Deoxycholic acid glucuronide

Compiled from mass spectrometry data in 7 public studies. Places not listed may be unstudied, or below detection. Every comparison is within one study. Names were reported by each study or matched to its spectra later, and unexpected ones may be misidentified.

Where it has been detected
blood plasma (Homo sapiens); 6 studies
feces (microbial community with Homo sapiens); 1 study

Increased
obesity without neuropathy vs lean controls — blood plasma of obese adults vs blood plasma of lean adults without neuropathy — 1.6-fold (n=43)
obese with neuropathy vs lean controls — blood plasma of obese adults vs blood plasma of lean adults without neuropathy — 2.2-fold (n=43)

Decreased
high-dose glucagon vs placebo, both at 71 h of infusion — blood plasma of healthy adults with overweight or obesity — 3.3-fold (n=10)